# Hypoxia up-regulated 1 (HYOU1) in Chlorocebus sabaeus

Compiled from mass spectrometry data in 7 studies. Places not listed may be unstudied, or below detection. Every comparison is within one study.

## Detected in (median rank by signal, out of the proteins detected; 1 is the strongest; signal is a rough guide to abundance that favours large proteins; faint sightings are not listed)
Vero E6 cells [#240 of 5100 (2 studies, 90 to 400)]
Vero E6 cells (Chlorocebus sabaeus with Severe acute respiratory syndrome coronavirus 2) [#210 of 2900 (6 studies, 130 to 510)]
COS-7 cells [#830 of 7900 (1 study)]